Title: SLIRP (SRA stem-loop-interacting RNA-binding protein, mitochondrial) in Homo sapiens [Q9GZT3] (entries 1 to 263 of 1055)

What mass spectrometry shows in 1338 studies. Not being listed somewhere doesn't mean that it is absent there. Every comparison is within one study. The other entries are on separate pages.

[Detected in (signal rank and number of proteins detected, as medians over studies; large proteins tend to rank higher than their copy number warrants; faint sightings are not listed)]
NCI-H23 cells | rank 97 of 5400 (2 studies, 52 to 140)
jejunal enteroids | rank 140 of 6700 (1 study)
HEK293T cells (Homo sapiens with Severe acute respiratory syndrome coronavirus 2) | rank 170 of 5200 (1 study)
PEO1 cells | rank 190 of 6300 (1 study)
OV231 cells | rank 210 of 7200 (1 study)
BE(2)-C cells | rank 210 of 5400 (2 studies, 180 to 240)
RH36 cells | rank 210 of 4300 (1 study)
SK-N-BE(2)-C cells | rank 230 of 4700 (1 study)
IGROV1 cells | rank 250 of 5200 (1 study)
pancreatic cancer cells | rank 290 of 6300 (3 studies, 160 to 480)
NBL-S cells | rank 230 of 3900 (1 study)
NCI-H660 cells | rank 390 of 9500 (1 study)
SK-N-BE(2) cells | rank 340 of 6600 (2 studies, 230 to 450)
KM12C cells | rank 340 of 6800 (1 study)
SU-DIPGXIII cells | rank 240 of 2600 (1 study)
RD cells | rank 410 of 7700 (2 studies, 310 to 510)
kidney tubules | rank 330 of 5000 (1 study)
lymphoma cell lines | rank 470 of 9100 (1 study)
hESC-derived organoids | rank 420 of 7200 (1 study)
iPSC-derived dopaminergic neurons | rank 470 of 8800 (1 study)
OVSAHO cells | rank 360 of 5000 (1 study)
occipital artery | rank 340 of 4200 (1 study)
proximal tubular epithelial cells | rank 420 of 6400 (1 study)
A2780 cells | rank 410 of 6100 (4 studies, 210 to 540)
SW620 cells | rank 430 of 6500 (5 studies, 350 to 660)
KCNR cells | rank 500 of 8700 (1 study)
teratoma | rank 320 of 3400 (1 study)
jejunal mucosa | rank 440 of 6400 (1 study)
OV81.2 cells | rank 480 of 7200 (1 study)
H441 cells | rank 490 of 7600 (3 studies, 460 to 860)
QBI-293 cells | rank 470 of 7000 (1 study)
H1299 cells | rank 490 of 7300 (3 studies, 430 to 800)
BLM cells | rank 500 of 7700 (1 study)
stem cell-derived islets | rank 390 of 4700 (1 study)
leukemic stem/progenitor cells | rank 510 of 7800 (1 study)
NLF cells | rank 350 of 3600 (1 study)
SNU-387 cells | rank 460 of 6300 (2 studies, 260 to 660)
skin tumor | rank 470 of 6500 (1 study)
ES-2 cells | rank 410 of 4800 (1 study)
MOLM-13 cells | rank 410 of 4800 (4 studies, 190 to 910)
NIH:OVCAR-3 cells | rank 420 of 4900 (1 study)
CaOV3 cells | rank 420 of 5000 (1 study)
MAST109 cells | rank 560 of 8700 (1 study)
telencephalic organoids | rank 460 of 5900 (1 study)
embryonic stem cells | rank 510 of 7100 (6 studies, 250 to 2600)
Panc-1 cells | rank 440 of 5300 (9 studies, middle half 410 to 770)
HD-MB03 cells | rank 400 of 4300 (2 studies, 380 to 420)
B-ALL cells | rank 260 of 1800 (1 study)
rectal cancer | rank 390 of 4000 (1 study)
mobilized peripheral blood CD34+ cells | rank 570 of 8300 (1 study)
KURAMOCHI cells | rank 440 of 5100 (1 study)
A431 cells | rank 500 of 6200 (4 studies, 380 to 720)
143B cells | rank 430 of 4500 (1 study)
pancreatic ductal adenocarcinoma xenograft (Homo sapiens with Mus musculus) | rank 340 of 2800 (1 study)
SIG-M5 cells | rank 500 of 5800 (1 study)
OVCAR-3 cells | rank 560 of 7300 (3 studies, 320 to 640)
MEG-01 cells | rank 560 of 7300 (2 studies, 350 to 760)
NUGC-4 cells | rank 320 of 2300 (1 study)
temporal artery | rank 430 of 4200 (1 study)
H1975 cells | rank 360 of 3000 (1 study)
hematopoietic stem cells | rank 390 of 3500 (1 study)
MFM223 and MDA-MB-231 cells | rank 570 of 6900 (1 study)
OE33 cells | rank 460 of 4600 (2 studies, 350 to 570)
QH cells | rank 410 of 3500 (1 study)
A549-ACE2 cells (Homo sapiens with Severe acute respiratory syndrome-related coronavirus) | rank 530 of 5700 (1 study)
gingival epithelial cells | rank 240 of 1100 (1 study)
KYSE-270 cells | rank 640 of 8300 (1 study)
ME-1 cells | rank 530 of 5800 (1 study)
jejunal enterocytes | rank 550 of 6200 (1 study)
iPSC-derived endothelial cells | rank 580 of 6700 (1 study)
SU.86.86 cells | rank 630 of 7900 (1 study)
SK-N-BE(2) cells (Homo sapiens with Human alphaherpesvirus 3) | rank 530 of 5600 (1 study)
intrahepatic cholangiocarcinoma cell lines | rank 370 of 2700 (1 study)
colon goblet cells | rank 600 of 6800 (1 study)
HepG2 cells | rank 550 of 5800 (21 studies, middle half 320 to 660)
VCaP cells | rank 580 of 6300 (2 studies, 480 to 670)
H1944 cells | rank 380 of 2700 (1 study)
ChiPS4 cells | rank 460 of 3900 (1 study)
Flp-In 293 cells | rank 660 of 7700 (1 study)
KG-1 cells | rank 590 of 6000 (1 study)
Mast97 cells | rank 710 of 8700 (1 study)
OMM2.5 cells | rank 440 of 3400 (1 study)
neurons | rank 580 of 5800 (1 study)
glioblastoma primary cells | rank 430 of 3200 (1 study)
trophectoderm-like cells | rank 720 of 8600 (1 study)
1411H cells | rank 350 of 2100 (1 study)
PL-21 cells | rank 590 of 5700 (1 study)
double-positive cells | rank 590 of 5800 (1 study)
SD-1 cells | rank 590 of 5700 (1 study)
VL-17A cells | rank 610 of 6100 (1 study)
MM6 cells | rank 600 of 5900 (1 study)
GSC456 glioblastoma stem cells | rank 660 of 7000 (1 study)
HT-29 cells | rank 670 of 7100 (6 studies, 300 to 2000)
colorectal adenoma | rank 570 of 5200 (2 studies, 510 to 630)
SET-2 cells | rank 610 of 5900 (1 study)
gastric cancer cell lines | rank 690 of 7500 (1 study)
iPSC-derived cardiomyocytes | rank 540 of 4600 (8 studies, middle half 450 to 800)
SKM-1 cells | rank 620 of 6000 (1 study)
blastocyst | rank 600 of 5800 (1 study)
EBC-1 cells | rank 560 of 5000 (2 studies, 230 to 900)
melanoma tumor | rank 420 of 2700 (1 study)
KM12SM cells | rank 660 of 6700 (1 study)
OMM2.3 cells | rank 460 of 3300 (1 study)
SK-HEP-1 cells | rank 490 of 3600 (1 study)
vertebra bone marrow | rank 600 of 5400 (1 study)
T-ALL cells | rank 560 of 4800 (2 studies, 400 to 720)
left ventricle myocardium | rank 430 of 2800 (1 study)
2102Ep cells | rank 460 of 3200 (1 study)
SK-MEL-147 cells | rank 730 of 8000 (1 study)
Mono-Mac-6 cells | rank 640 of 6000 (1 study)
prostate cancer cells | rank 690 of 7100 (3 studies, 480 to 1200)
induced pluripotent stem cells | rank 690 of 7000 (20 studies, middle half 470 to 1200)
SW48 cells | rank 490 of 3400 (1 study)
PEER cells | rank 500 of 3400 (1 study)
ACHN cells | rank 500 of 3400 (1 study)
DLD-1 cells | rank 560 of 4200 (8 studies, middle half 520 to 690)
lung adenocarcinoma cells | rank 730 of 7100 (2 studies, 250 to 1200)
Merkel cell carcinoma xenograft tumor (Homo sapiens with Mus musculus) | rank 900 of 11000 (1 study)
amniotic fluid cells | rank 450 of 2700 (1 study)
intestine | rank 430 of 2400 (2 studies, 370 to 490)
CuFi-5 cells | rank 530 of 3700 (1 study)
JeKo-1 cells | rank 660 of 5500 (1 study)
Calu-3 cells | rank 760 of 7400 (2 studies, 600 to 920)
SQ20B cells | rank 500 of 3200 (1 study)
SW480 cells | rank 710 of 6500 (9 studies, middle half 620 to 1000)
MDA-MB-415 cells | rank 560 of 4000 (1 study)
Burkitt lymphoma tumor | rank 620 of 4900 (1 study)
HEK293A cells | rank 590 of 4400 (1 study)
DU145 cells | rank 710 of 6200 (2 studies, 520 to 890)
PSN1 cells | rank 850 of 8900 (1 study)
PL45 cells | rank 450 of 2500 (1 study)
trophoblast stem cells | rank 660 of 5200 (2 studies, 310 to 1000)
iPSC-derived cardiac cells | rank 760 of 6800 (1 study)
neural progenitor cells | rank 740 of 6500 (4 studies, 520 to 1300)
cultured adipocytes | rank 720 of 6000 (1 study)
Huh7 cells (Homo sapiens with Severe acute respiratory syndrome coronavirus 2) | rank 720 of 5900 (2 studies, 670 to 760)
prostate cancer organoids | rank 790 of 7100 (1 study)
HEK293 Flp-In cells | rank 860 of 8400 (1 study)
SUIT-2 cells | rank 450 of 2300 (2 studies, 310 to 590)
pelvis bone marrow | rank 700 of 5500 (1 study)
Ramos cells | rank 630 of 4500 (5 studies, 430 to 950)
AsPC-1 cells | rank 600 of 4000 (3 studies, 500 to 2000)
PANC-1 and stellate cell co-culture | rank 440 of 2200 (1 study)
transplanted colon organoids | rank 650 of 4700 (1 study)
MV4-11 cells | rank 760 of 6300 (6 studies, 290 to 1100)
BT12 cells | rank 460 of 2400 (1 study)
Huh7 cells | rank 820 of 7200 (11 studies, middle half 530 to 980)
JHOC-5 cells | rank 800 of 6900 (2 studies, 440 to 1200)
KG-1a cells | rank 750 of 6000 (1 study)
JJN-3 cells | rank 890 of 8400 (1 study)
AMO-1 cells | rank 610 of 3900 (2 studies, 550 to 670)
A549 cells | rank 770 of 6200 (28 studies, middle half 440 to 1300)
BT-474 cells | rank 740 of 5800 (4 studies, 420 to 1000)
RPMI-8226 cells | rank 680 of 4900 (3 studies, 310 to 950)
SH-SY5Y cells | rank 820 of 7100 (15 studies, middle half 530 to 1000)
SK-MEL-239 cells | rank 670 of 4700 (1 study)
OCI-AML5 cells | rank 750 of 5900 (1 study)
BxPC-3 cells | rank 570 of 3300 (3 studies, 550 to 630)
HEL92.1.7 cells | rank 750 of 5800 (1 study)
HBEC3-KT cells | rank 680 of 4600 (1 study)
H460 cells | rank 690 of 4800 (2 studies, 200 to 1200)
MM.1S cells | rank 750 of 5600 (8 studies, middle half 620 to 800)
22Rv1 cells | rank 710 of 5100 (9 studies, middle half 680 to 890)
microglia | rank 850 of 7200 (1 study)
HCT-15 cells | rank 770 of 5900 (2 studies, 460 to 1100)
PC-3 cells | rank 810 of 6400 (9 studies, middle half 480 to 920)
WM239A cells | rank 850 of 7200 (1 study)
colon organoids | rank 740 of 5400 (2 studies, 490 to 1000)
neuroblastoma cells | rank 530 of 2700 (2 studies, 310 to 740)
Huh1 cells | rank 780 of 5900 (2 studies, 340 to 1200)
SCaBER cells | rank 750 of 5400 (1 study)
OCI-AML3 cells | rank 670 of 4300 (3 studies, 550 to 1200)
epithelial cells | rank 550 of 2900 (1 study)
CHLA-266 cells | rank 540 of 2700 (1 study)
HL-60 cells | rank 690 of 4600 (6 studies, 340 to 1100)
low-grade serous ovarian carcinoma cell lines | rank 760 of 5500 (1 study)
induced hepatocytes | rank 790 of 5900 (1 study)
CCRF-CEM cells | rank 620 of 3600 (1 study)
motor cortex | rank 580 of 3000 (1 study)
NT2 cells | rank 810 of 6100 (2 studies, 750 to 870)
C3A cells | rank 610 of 3400 (1 study)
pluripotent stem cells | rank 790 of 5600 (1 study)
ERα-CALUX cells | rank 720 of 4700 (1 study)
Calu-3 cells (Homo sapiens with Severe acute respiratory syndrome coronavirus 2) | rank 900 of 7400 (4 studies, 820 to 2200)
T-REx-293 cells | rank 880 of 7100 (2 studies, 800 to 970)
PNT1A cells | rank 770 of 5300 (1 study)
CD8+ CAR-T cells | rank 840 of 6400 (1 study)
NCI-H929 cells | rank 980 of 8500 (1 study)
HSMM-C3 cells | rank 680 of 4100 (1 study)
T24 cells | rank 800 of 5700 (3 studies, 510 to 2000)
colorectal cancer organoids | rank 720 of 4600 (4 studies, 340 to 1400)
pancreatic duct-like organoids | rank 770 of 5200 (2 studies, 380 to 1100)
SK-N-SH cells | rank 620 of 3300 (1 study)
HMC3 cells | rank 960 of 8100 (2 studies, 290 to 1600)
K562 cells | rank 830 of 5900 (23 studies, middle half 560 to 1400)
interventricular septum | rank 790 of 5400 (1 study)
SK-MEL-28 cells | rank 900 of 7000 (2 studies, 460 to 1300)
UT-7 cells | rank 820 of 5900 (1 study)
iPSC-derived myoblasts | rank 820 of 5700 (1 study)
N/TERT-1 keratinocytes | rank 900 of 6900 (1 study)
BT-20 cells | rank 850 of 6000 (2 studies, 840 to 850)
MD55A3 cells | rank 960 of 7700 (1 study)
soleus muscle | rank 750 of 4700 (2 studies, 740 to 760)
patient-derived glioblastoma cells | rank 710 of 4100 (1 study)
293T cells (Homo sapiens with Severe acute respiratory syndrome coronavirus 2) | rank 970 of 7600 (1 study)
P12-ICHIKAWA cells | rank 650 of 3300 (1 study)
astrocytes (Homo sapiens with Human immunodeficiency virus 1 with Severe acute respiratory syndrome coronavirus 2) | rank 840 of 5600 (1 study)
U937 cells | rank 820 of 5400 (6 studies, 480 to 1400)
THP-1 cells (Homo sapiens with Semliki Forest virus) | rank 790 of 4900 (1 study)
iPSC-derived cardiomyocyte differentiation culture | rank 750 of 4400 (1 study)
breast tumor | rank 730 of 4100 (7 studies, 190 to 1200)
ovarian tumor | rank 970 of 7300 (3 studies, 820 to 2100)
IMR-32 cells | rank 640 of 3200 (1 study)
MIA PaCa-2 cells | rank 820 of 5200 (12 studies, middle half 470 to 1200)
ML-2 cells | rank 870 of 5800 (1 study)
H9 embryonic stem cells | rank 780 of 4600 (1 study)
U-87 MG cells | rank 830 of 5200 (4 studies, 670 to 1200)
HUVEC-CS cells | rank 890 of 5900 (1 study)
NCI-H292 cells | rank 520 of 2000 (1 study)
brain organoids (Homo sapiens with Oropouche virus) | rank 840 of 5200 (1 study)
iPSC-derived astrocytes | rank 960 of 6800 (4 studies, 400 to 1700)
A1847 cells | rank 770 of 4400 (1 study)
EOL-1 cells | rank 890 of 5900 (1 study)
germinal vesicle oocytes | rank 900 of 6000 (1 study)
HCT116 cells | rank 830 of 5100 (34 studies, middle half 660 to 1200)
ACH-3P cells | rank 590 of 2600 (1 study)
PLB-985 cells | rank 900 of 5900 (1 study)
HPAF-II cells | rank 610 of 2700 (3 studies, 290 to 1500)
bone marrow plasma cells | rank 820 of 4900 (2 studies, 480 to 1200)
cardiac microtissue | rank 670 of 3300 (1 study)
MKN45 cells | rank 580 of 2400 (1 study)
endometrium | rank 740 of 4000 (1 study)
cholangiocytes | rank 1000 of 7500 (1 study)
A-498 cells | rank 860 of 5300 (2 studies, 740 to 980)
imBMEP-A cells | rank 700 of 3500 (1 study)
Caki-2 cells | rank 680 of 3300 (1 study)
SK-BR-3 cells | rank 890 of 5600 (3 studies, 720 to 1700)
LNCaP cells | rank 840 of 5000 (8 studies, middle half 540 to 1500)
THP-1 cells | rank 840 of 4800 (17 studies, middle half 540 to 1100)
occipital cortex | rank 740 of 3800 (1 study)
adrenal gland | rank 960 of 6300 (3 studies, 450 to 1100)
pelvis | rank 890 of 5400 (1 study)
DKFZ-BT40 cells | rank 900 of 5600 (1 study)
SK-N-SH cells (Homo sapiens with Japanese encephalitis virus) | rank 680 of 3200 (1 study)
aortic smooth muscle cells | rank 870 of 5300 (1 study)
cultured cancer cells | rank 1100 of 8300 (1 study)
JSQ-3 cells | rank 690 of 3300 (1 study)
HEK293 cells | rank 900 of 5500 (50 studies, middle half 520 to 1100)
NUGC cells | rank 580 of 2200 (1 study)
RS4;11 cells | rank 930 of 5800 (1 study)
HAP1 cells | rank 1000 of 7000 (12 studies, middle half 800 to 1700)
RKO cells | rank 880 of 5200 (9 studies, middle half 780 to 1100)
HPDE cells | rank 610 of 2500 (1 study)
LX-2 cells | rank 1000 of 7300 (2 studies, 870 to 1200)
HUVEC | rank 970 of 6300 (6 studies, 430 to 2300)
right atrium | rank 890 of 5200 (2 studies, 810 to 960)
MCF10A cells | rank 820 of 4500 (10 studies, middle half 710 to 1000)
SK-OV-3 cells | rank 720 of 3400 (6 studies, 270 to 1500)
HEK293T cells | rank 890 of 5300 (46 studies, middle half 660 to 1200)
enteroids | rank 980 of 6300 (1 study)
HepAD38 cells | rank 820 of 4400 (1 study)
HCC827 cells | rank 830 of 4500 (2 studies, 480 to 1200)
left ventricle | rank 880 of 5000 (5 studies, 660 to 1200)